## Pseudomonas putida rpsP, Small ribosomal subunit protein bS16 [Q88MV6]

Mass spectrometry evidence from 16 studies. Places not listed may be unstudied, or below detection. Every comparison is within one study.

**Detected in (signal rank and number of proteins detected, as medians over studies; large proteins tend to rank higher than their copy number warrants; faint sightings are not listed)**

• cultured cells: #120 of 2000 (15 studies, middle half 82 to 180)

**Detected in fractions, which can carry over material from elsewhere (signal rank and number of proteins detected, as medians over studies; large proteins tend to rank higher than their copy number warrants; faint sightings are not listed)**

• cultured cells, membranes: #160 of 2400 (1 study)

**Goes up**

• p-coumarate added to D-alanine and L-malate vs D-alanine and L-malate alone, in engineered Pseudomonas putida KT2440 strain grown in M9 minimal medium: 1.7× (n=3)

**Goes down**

• 2-aminoethylphosphonate as sole phosphorus source vs low phosphate, in membrane-enriched fraction of cultured Pseudomonas putida BIRD-1 ΔaepXVW mutant cells: 2.1× (n=3)
• gacA deletion vs parent strain, in engineered Pseudomonas putida KT2440 strain 2162 cells: 1.5× (n=4)
• acetate vs glucose as carbon source, in Pseudomonas putida KT2440 wild-type strain cultures: 1.7× (n=3)
• 48 h vs 8 h in deepwell plates, in Pseudomonas putida KT2440 engineered strain 2595: 1.5× (n=3)
• CRISPRi of PP_0812, PP_0815 vs control strain, in Pseudomonas putida KT2440 isoprenol-producing CRISPRi strains: 1.7× (n=3)
• CRISPRi of PP_0812, PP_4189 vs control strain, in Pseudomonas putida KT2440 isoprenol-producing CRISPRi strains: 1.6× (n=3)
• CRISPRi of PP_0813, PP_0814 vs control strain, in Pseudomonas putida KT2440 isoprenol-producing CRISPRi strains: 1.7× (n=3)
• CRISPRi of PP_0813, PP_0815, PP_1317 vs control strain, in Pseudomonas putida KT2440 isoprenol-producing CRISPRi strains: 1.6× (n=3)
• CRISPRi PP_0368+PP_0751+PP_0812+PP_0815 vs control strain, in Pseudomonas putida KT2440 CRISPRi strains engineered for isoprenol production: 1.5× (n=3)
• CRISPRi PP_0368+PP_0812+PP_0813+PP_0815 vs control strain, in Pseudomonas putida KT2440 CRISPRi strains engineered for isoprenol production: 1.5× (n=3)
• CRISPRi PP_0368+PP_0812+PP_0815+PP_2136 vs control strain, in Pseudomonas putida KT2440 CRISPRi strains engineered for isoprenol production: 1.6× (n=3)
• CRISPRi PP_0812+PP_0815+PP_4189 vs control strain, in Pseudomonas putida KT2440 CRISPRi strains engineered for isoprenol production: 1.7× (n=3); this study has 2 more such comparisons